**40S ribosomal protein S4 (LOC100053416) in Equus caballus**

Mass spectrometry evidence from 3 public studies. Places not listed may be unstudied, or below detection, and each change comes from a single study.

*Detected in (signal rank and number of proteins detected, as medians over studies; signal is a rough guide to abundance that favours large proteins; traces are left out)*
- endometrium	rank 260 of 2000 (1 study)
- articular cartilage	rank 440 of 3000 (1 study)
- superficial digital flexor tendon	rank 710 of 4600 (1 study)
- deep digital flexor tendon	rank 710 of 3900 (1 study)
- common digital extensor tendon	rank 830 of 3800 (1 study)